hemE Uroporphyrinogen decarboxylase, Staphylococcus aureus [Q2FXA3]

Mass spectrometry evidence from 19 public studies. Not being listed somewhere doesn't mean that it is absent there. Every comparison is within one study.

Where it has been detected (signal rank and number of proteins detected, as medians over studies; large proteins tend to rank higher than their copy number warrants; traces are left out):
• cultured cells — #530 of 1400 (18 studies, middle half 440 to 640)

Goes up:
• pooled human serum (2 h) vs RPMI 1640 medium (2 h) [Staphylococcus aureus strain BPH2760 cultured cells]: 1.6× (n=6)
• monensin-resistant mutant 3 vs susceptible parent strain [Staphylococcus aureus USA300 JE2 strains grown in Mueller-Hinton broth]: 1.4× (n=2)